**Lipid changes in RAW 264.7 mouse macrophages after 24 h of Kdo2-lipid A**

Kdo2-lipid A (KLA) is a chemically defined substructure of bacterial lipopolysaccharide that activates macrophages specifically through Toll-like receptor 4. RAW 264.7 mouse macrophage-like cells were treated with 100 ng/ml KLA or vehicle for 24 h, and whole-cell lipids were quantified across the major membrane lipid classes.

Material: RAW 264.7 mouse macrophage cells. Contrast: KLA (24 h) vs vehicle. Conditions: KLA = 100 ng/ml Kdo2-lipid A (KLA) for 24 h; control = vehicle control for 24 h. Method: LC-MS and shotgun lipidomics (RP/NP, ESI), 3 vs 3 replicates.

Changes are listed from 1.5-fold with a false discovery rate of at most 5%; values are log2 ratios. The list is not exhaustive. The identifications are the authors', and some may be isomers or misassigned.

Of 207 compounds tested, 3 were higher and none lower in “KLA” than in “control”.

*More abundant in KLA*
  Lanosterol — +5.2, 3/3 agree, q=2e-05
  PG 32:0 — +1.7, 3/3 agree, q=0.04
  Cer 18:1;O2/16:0 — +1.0, 3/3 agree, q=0.05

Lanosterol rises far more than anything else. It is the first sterol of the cholesterol biosynthesis pathway, and its build-up points to altered flux through the later, demethylation steps after TLR4 activation. Ceramide d18:1/16:0 also increases, in line with the ceramide accumulation that often accompanies inflammatory activation.